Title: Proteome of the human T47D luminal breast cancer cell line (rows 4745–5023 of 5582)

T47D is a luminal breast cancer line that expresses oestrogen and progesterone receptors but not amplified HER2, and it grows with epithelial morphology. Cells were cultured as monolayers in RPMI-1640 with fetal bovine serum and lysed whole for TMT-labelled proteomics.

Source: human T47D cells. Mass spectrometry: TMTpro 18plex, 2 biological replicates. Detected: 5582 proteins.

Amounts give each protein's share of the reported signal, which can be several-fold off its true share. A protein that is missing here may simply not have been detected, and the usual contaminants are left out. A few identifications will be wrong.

rank	gene	protein_name	share (ppm)
4745	RIN1	Ras and Rab interactor 1	34
4746	BCL7B	B-cell CLL/lymphoma 7 protein family member B	34
4747	CCDC88C	Protein Daple	34
4748	APTX	Aprataxin	34
4749	ELP4	Elongator complex protein 4	34
4750	FAM20C	Extracellular serine/threonine protein kinase FAM20C	34
4751	MRPL55	Large ribosomal subunit protein mL55	34
4752	MLXIP	MLX-interacting protein	34
4753	RALB	Ras-related protein Ral-B	34
4754	LIN7C	Protein lin-7 homolog C	34
4755	ZNF451	E3 SUMO-protein ligase ZNF451	34
4756	VPS36	Vacuolar protein-sorting-associated protein 36	34
4757	NOB1	RNA-binding protein NOB1	34
4758	BCKDHA	2-oxoisovalerate dehydrogenase subunit alpha, mitochondrial	34
4759	CERS4	Ceramide synthase 4	34
4760	THOC6	THO complex subunit 6	34
4761	ANKRD50	Ankyrin repeat domain-containing protein 50	34
4762	SIRT6	NAD-dependent protein deacylase sirtuin-6	34
4763	TGS1	Trimethylguanosine synthase	34
4764	CCNY	Cyclin-Y	34
4765	GCSH	Glycine cleavage system H protein, mitochondrial	34
4766	KIAA1191	Putative monooxygenase p33MONOX	34
4767	GTF3C3	General transcription factor 3C polypeptide 3	34
4768	UBE3D	E3 ubiquitin-protein ligase E3D	34
4769	RPF1	Ribosome production factor 1	34
4770	NDUFAF3	NADH dehydrogenase [ubiquinone] 1 alpha subcomplex assembly factor 3	34
4771	PRKACA	cAMP-dependent protein kinase catalytic subunit alpha	34
4772	RNF123	E3 ubiquitin-protein ligase RNF123	34
4773	SYNE3	Nesprin-3	34
4774	NSUN4	5-cytosine rRNA methyltransferase NSUN4	34
4775	RLIM	E3 ubiquitin-protein ligase RLIM	34
4776	BLM	RecQ-like DNA helicase BLM	34
4777	ATP2B4	Plasma membrane calcium-transporting ATPase 4	34
4778	PRMT9	Protein arginine N-methyltransferase 9	34
4779	VPS37B	Vacuolar protein sorting-associated protein 37B	34
4780	SAMD1	Sterile alpha motif domain-containing protein 1	33
4781	SYNJ1	Synaptojanin-1	33
4782	OGFOD3	2-oxoglutarate and iron-dependent oxygenase domain-containing protein 3	33
4783	SNCA	Alpha-synuclein	33
4784	DGKZ	Diacylglycerol kinase zeta	33
4785	ARAP3	Arf-GAP with Rho-GAP domain, ANK repeat and PH domain-containing protein 3	33
4786	TMED5	Transmembrane emp24 domain-containing protein 5	33
4787	C5orf24	UPF0461 protein C5orf24	33
4788	DPH5	Diphthine methyl ester synthase	33
4789	CUX1	Protein CASP	33
4790	SSR3	Translocon-associated protein subunit gamma	33
4791	GNAI2	Guanine nucleotide-binding protein G(i) subunit alpha-2	33
4792	H3Y2	Histone H3.X	33
4793	HMGN5	High mobility group nucleosome-binding domain-containing protein 5	33
4794	CLN5	Bis(monoacylglycero)phosphate synthase CLN5	33
4795	NHP2	H/ACA ribonucleoprotein complex subunit 2	33
4796	CUL7	Cullin-7	33
4797	MICAL3	[F-actin]-monooxygenase MICAL3	33
4798	DERL1	Derlin-1	33
4799	MED25	Mediator of RNA polymerase II transcription subunit 25	33
4800	KRI1	Protein KRI1 homolog	33
4801	CIAO2A	Cytosolic iron-sulfur assembly component 2A	33
4802	LSM3	U6 snRNA-associated Sm-like protein LSm3	33
4803	SNAP29	Synaptosomal-associated protein 29	33
4804	HMGCL	Hydroxymethylglutaryl-CoA lyase, mitochondrial	33
4805	PIK3R2	Phosphatidylinositol 3-kinase regulatory subunit beta	33
4806	APOL2	Apolipoprotein L2	33
4807	IRF2BP2	Interferon regulatory factor 2-binding protein 2	33
4808	PTPRA	Receptor-type tyrosine-protein phosphatase alpha	33
4809	SLC11A2	Natural resistance-associated macrophage protein 2	33
4810	TPM2	Tropomyosin beta chain	33
4811	DNPH1	5-hydroxymethyl-dUMP N-hydrolase	33
4812	STK3	Serine/threonine-protein kinase 3	33
4813	MASTL	Serine/threonine-protein kinase greatwall	33
4814	SHCBP1	SHC SH2 domain-binding protein 1	33
4815	MIS18A	Protein Mis18-alpha	33
4816	WDCP	WD repeat and coiled-coil-containing protein	33
4817	KCNAB2	Voltage-gated potassium channel subunit beta-2	33
4818	AFAP1	Actin filament-associated protein 1	33
4819	OTUD4	OTU domain-containing protein 4	33
4820	STEAP4	Metalloreductase STEAP4	33
4821	KAT2A	Histone acetyltransferase KAT2A	33
4822	RMI1	RecQ-mediated genome instability protein 1	33
4823	GCLM	Glutamate--cysteine ligase regulatory subunit	32
4824	GALNT1	Polypeptide N-acetylgalactosaminyltransferase 1	32
4825	TLE3	Transducin-like enhancer protein 3	32
4826	CDC42EP4	Cdc42 effector protein 4	32
4827	TDRD7	Tudor domain-containing protein 7	32
4828	NUP42	Nucleoporin NUP42	32
4829	MED10	Mediator of RNA polymerase II transcription subunit 10	32
4830	CRTC1	CREB-regulated transcription coactivator 1	32
4831	LPCAT2	Lysophosphatidylcholine acyltransferase 2	32
4832	POLR3D	DNA-directed RNA polymerase III subunit RPC4	32
4833	CAMKK2	Calcium/calmodulin-dependent protein kinase kinase 2	32
4834	COL6A1	Collagen alpha-1(VI) chain	32
4835	POMK	Protein O-mannose kinase	32
4836	REEP3	Receptor expression-enhancing protein 3	32
4837	CMIP	C-Maf-inducing protein	32
4838	TENT2	Poly(A) RNA polymerase GLD2	32
4839	KIF14	Kinesin-like protein KIF14	32
4840	NAA38	N-alpha-acetyltransferase 38, NatC auxiliary subunit	32
4841	CHCHD4	Mitochondrial intermembrane space import and assembly protein 40	32
4842	PIK3CB	Phosphatidylinositol 4,5-bisphosphate 3-kinase catalytic subunit beta isoform	32
4843	TRIM11	E3 ubiquitin-protein ligase TRIM11	32
4844	EP300	Histone acetyltransferase p300	32
4845	MEA1	Male-enhanced antigen 1	32
4846	AAK1	AP2-associated protein kinase 1	32
4847	UQCC6	Ubiquinol-cytochrome c reductase complex assembly factor 6	32
4848	TMEM147	BOS complex subunit TMEM147	32
4849	KIF16B	Kinesin-like protein KIF16B	32
4850	RALYL	RNA-binding Raly-like protein	32
4851	DENND1A	DENN domain-containing protein 1A	32
4852	UBE2J1	Ubiquitin-conjugating enzyme E2 J1	32
4853	MLLT6	Protein AF-17	32
4854	NBEAL1	Neurobeachin-like protein 1	32
4855	TRAM2	Translocating chain-associated membrane protein 2	32
4856	ISY1	Pre-mRNA-splicing factor ISY1 homolog	32
4857	KDM5A	Lysine-specific demethylase 5A	32
4858	LRCH3	DISP complex protein LRCH3	32
4859	EZH2	Histone-lysine N-methyltransferase EZH2	32
4860	UBB	Polyubiquitin-B	32
4861	INTS15	Integrator complex subunit 15	31
4862	VPS4A	Vacuolar protein sorting-associated protein 4A	31
4863	PLEKHA5	Pleckstrin homology domain-containing family A member 5	31
4864	METTL18	Histidine protein methyltransferase 1 homolog	31
4865	LRCH1	Leucine-rich repeat and calponin homology domain-containing protein 1	31
4866	KIAA0930	Uncharacterized protein KIAA0930	31
4867	ST3GAL4	CMP-N-acetylneuraminate-beta-galactosamide-alpha-2,3-sialyltransferase 4	31
4868	MFN2	Mitofusin-2	31
4869	PTPRK	Receptor-type tyrosine-protein phosphatase kappa	31
4870	DAB2IP	Disabled homolog 2-interacting protein	31
4871	LSM14A	Protein LSM14 homolog A	31
4872	CSNK1E	Casein kinase I isoform epsilon	31
4873	KDM6A	Lysine-specific demethylase 6A	31
4874	DPM3	Dolichol-phosphate mannosyltransferase subunit 3	31
4875	GBP1	Guanylate-binding protein 1	31
4876	CBS	Cystathionine beta-synthase	31
4877	MPDZ	Multiple PDZ domain protein	31
4878	PIGN	GPI ethanolamine phosphate transferase 1	31
4879	NSUN6	tRNA (cytosine(72)-C(5))-methyltransferase NSUN6	31
4880	PHACTR4	Phosphatase and actin regulator 4	31
4881	NPTN	Neuroplastin	31
4882	COPS7A	COP9 signalosome complex subunit 7a	31
4883	NDUFB4	NADH dehydrogenase [ubiquinone] 1 beta subcomplex subunit 4	31
4884	ZNF318	Zinc finger protein 318	31
4885	AGPAT1	1-acyl-sn-glycerol-3-phosphate acyltransferase alpha	31
4886	KMT2D	Histone-lysine N-methyltransferase 2D	31
4887	ANAPC16	Anaphase-promoting complex subunit 16	31
4888	CD74	HLA class II histocompatibility antigen gamma chain	31
4889	ARHGEF5	Rho guanine nucleotide exchange factor 5	31
4890	CDKN2AIPNL	CDKN2AIP N-terminal-like protein	31
4891	ITSN1	Intersectin-1	31
4892	SP3	Transcription factor Sp3	31
4893	IAH1	Isoamyl acetate-hydrolyzing esterase 1 homolog	30
4894	RAB6D	Ras-related protein Rab-6D	30
4895	SBF2	Myotubularin-related protein 13	30
4896	TNKS	Poly [ADP-ribose] polymerase tankyrase-1	30
4897	ZNF618	Zinc finger protein 618	30
4898	COX6B1	Cytochrome c oxidase subunit 6B1	30
4899	IMP4	U3 small nucleolar ribonucleoprotein protein IMP4	30
4900	NUDCD2	NudC domain-containing protein 2	30
4901	CDCA2	Cell division cycle-associated protein 2	30
4902	CELSR1	Cadherin EGF LAG seven-pass G-type receptor 1	30
4903	TMEM62	Transmembrane protein 62	30
4904	LRP10	Low-density lipoprotein receptor-related protein 10	30
4905	TFCP2	Alpha-globin transcription factor CP2	30
4906	CAV2	Caveolin-2	30
4907	PPP1CA	Serine/threonine-protein phosphatase PP1-alpha catalytic subunit	30
4908	POMGNT2	Protein O-linked-mannose beta-1,4-N-acetylglucosaminyltransferase 2	30
4909	MDP1	Magnesium-dependent phosphatase 1	30
4910	MAP7D3	MAP7 domain-containing protein 3	30
4911	SLC26A2	Sulfate transporter	30
4912	FMNL2	Formin-like protein 2	30
4913	KIFC1	Kinesin-like protein KIFC1	30
4914	MTCL1	Microtubule cross-linking factor 1	30
4915	SLC39A7	Zinc transporter SLC39A7	30
4916	MTO1	5-taurinomethyluridine-[tRNA] synthase subunit MTO1, mitochondrial	30
4917	HEATR6	HEAT repeat-containing protein 6	30
4918	MAP3K5	Mitogen-activated protein kinase kinase kinase 5	30
4919	BRAF	Serine/threonine-protein kinase B-raf	30
4920	COQ10B	Coenzyme Q-binding protein COQ10 homolog B, mitochondrial	30
4921	UBXN6	UBX domain-containing protein 6	30
4922	CYRIA	CYFIP-related Rac1 interactor A	30
4923	REEP4	Receptor expression-enhancing protein 4	30
4924	UBE2Q2	Ubiquitin-conjugating enzyme E2 Q2	30
4925	PTPN3	Tyrosine-protein phosphatase non-receptor type 3	30
4926	FIZ1	Flt3-interacting zinc finger protein 1	30
4927	MAFG	Transcription factor MafG	30
4928	NRF1	Nuclear respiratory factor 1	30
4929	ZBED6	Zinc finger BED domain-containing protein 6	30
4930	ADO	2-aminoethanethiol dioxygenase	30
4931	FMNL1	Formin-like protein 1	30
4932	NOPCHAP1	NOP protein chaperone 1	30
4933	CKS1B	Cyclin-dependent kinases regulatory subunit 1	30
4934	JAK1	Tyrosine-protein kinase JAK1	30
4935	PYHIN1	Pyrin and HIN domain-containing protein 1	30
4936	TP53BP2	Apoptosis-stimulating of p53 protein 2	30
4937	GPAT3	Glycerol-3-phosphate acyltransferase 3	30
4938	IQSEC2	IQ motif and SEC7 domain-containing protein 2	30
4939	SDC1	Syndecan-1	30
4940	EPN1	Epsin-1	30
4941	CNOT3	CCR4-NOT transcription complex subunit 3	29
4942	ABCB8	Mitochondrial potassium channel ATP-binding subunit	29
4943	WDR45	WD repeat domain phosphoinositide-interacting protein 4	29
4944	SULT1A4	Sulfotransferase 1A4	29
4945	DR1	Protein Dr1	29
4946	ATG5	Autophagy protein 5	29
4947	ZNF280D	Zinc finger protein 280D	29
4948	TNRC6A	Trinucleotide repeat-containing gene 6A protein	29
4949	RBFOX2	RNA binding protein fox-1 homolog 2	29
4950	PRKAB2	5'-AMP-activated protein kinase subunit beta-2	29
4951	UBR3	E3 ubiquitin-protein ligase UBR3	29
4952	DPF2	Zinc finger protein ubi-d4	29
4953	DSN1	Kinetochore-associated protein DSN1 homolog	29
4954	TUSC3	Dolichyl-diphosphooligosaccharide--protein glycosyltransferase subunit TUSC3	29
4955	TTC17	Tetratricopeptide repeat protein 17	29
4956	RILPL1	RILP-like protein 1	29
4957	DFFB	DNA fragmentation factor subunit beta	29
4958	SYTL1	Synaptotagmin-like protein 1	29
4959	SUMF1	Formylglycine-generating enzyme	29
4960	MRPS18A	Large ribosomal subunit protein mL66	29
4961	CYFIP2	Cytoplasmic FMR1-interacting protein 2	29
4962	MOCS1	Molybdenum cofactor biosynthesis protein 1	29
4963	MRPL35	Large ribosomal subunit protein bL35m	29
4964	SMURF2	E3 ubiquitin-protein ligase SMURF2	29
4965	MAPT	Microtubule-associated protein tau	29
4966	MRPL42	Large ribosomal subunit protein mL42	29
4967	MALT1	Mucosa-associated lymphoid tissue lymphoma translocation protein 1	29
4968	EXOG	Nuclease EXOG, mitochondrial	29
4969	GOLGA7	Golgin subfamily A member 7	29
4970	RNF10	E3 ubiquitin-protein ligase RNF10	29
4971	MFAP1	Microfibrillar-associated protein 1	29
4972	EPHX4	Epoxide hydrolase 4	29
4973	DCTN5	Dynactin subunit 5	29
4974	TRAF7	E3 ubiquitin-protein ligase TRAF7	29
4975	RDH14	Retinol dehydrogenase 14	29
4976	SERINC1	Serine incorporator 1	29
4977	NT5E	5'-nucleotidase	29
4978	AP3M2	AP-3 complex subunit mu-2	28
4979	PLEKHG3	Pleckstrin homology domain-containing family G member 3	28
4980	NUF2	Kinetochore protein Nuf2	28
4981	UBE2E1	Ubiquitin-conjugating enzyme E2 E1	28
4982	CTIF	CBP80/20-dependent translation initiation factor	28
4983	GPATCH2	G patch domain-containing protein 2	28
4984	LIN9	Protein lin-9 homolog	28
4985	CHMP5	Charged multivesicular body protein 5	28
4986	PFKFB4	6-phosphofructo-2-kinase/fructose-2,6-bisphosphatase 4	28
4987	MBNL2	Muscleblind-like protein 2	28
4988	ALS2	Alsin	28
4989	ANKRD13A	Ankyrin repeat domain-containing protein 13A	28
4990	PAPOLG	Poly(A) polymerase gamma	28
4991	MED22	Mediator of RNA polymerase II transcription subunit 22	28
4992	SMAP1	Stromal membrane-associated protein 1	28
4993	EHD3	EH domain-containing protein 3	28
4994	NFX1	Transcriptional repressor NF-X1	28
4995	AHR	Aryl hydrocarbon receptor	28
4996	B2M	Beta-2-microglobulin	28
4997	SUMO4	Small ubiquitin-related modifier 4	28
4998	PEDS1	Plasmanylethanolamine desaturase 1	28
4999	ACYP2	Acylphosphatase-2	28
5000	RP9	Retinitis pigmentosa 9 protein	28
5001	MAPKAPK3	MAP kinase-activated protein kinase 3	28
5002	C1GALT1	Glycoprotein-N-acetylgalactosamine 3-beta-galactosyltransferase 1	28
5003	PTPRU	Receptor-type tyrosine-protein phosphatase U	28
5004	RAP1A	Ras-related protein Rap-1A	28
5005	FA2H	Fatty acid 2-hydroxylase	28
5006	SHPRH	E3 ubiquitin-protein ligase SHPRH	28
5007	MAP4K2	Mitogen-activated protein kinase kinase kinase kinase 2	28
5008	ZMYND11	Zinc finger MYND domain-containing protein 11	27
5009	ERAP2	Endoplasmic reticulum aminopeptidase 2	27
5010	NUDT8	Mitochondrial coenzyme A diphosphatase NUDT8	27
5011	WASF1	Actin-binding protein WASF1	27
5012	HS2ST1	Heparan sulfate 2-O-sulfotransferase 1	27
5013	WDR4	tRNA (guanine-N(7)-)-methyltransferase non-catalytic subunit WDR4	27
5014	UBE2L6	Ubiquitin/ISG15-conjugating enzyme E2 L6	27
5015	CREG1	Protein CREG1	27
5016	ASH1L	Histone-lysine N-methyltransferase ASH1L	27
5017	ZC3H12A	Endoribonuclease ZC3H12A	27
5018	ICAM1	Intercellular adhesion molecule 1	27
5019	ARL8A	ADP-ribosylation factor-like protein 8A	27
5020	COQ8B	Atypical kinase COQ8B, mitochondrial	27
5021	OSBPL10	Oxysterol-binding protein-related protein 10	27
5022	RBL1	Retinoblastoma-like protein 1	27
5023	RLIG1	RNA ligase 1	27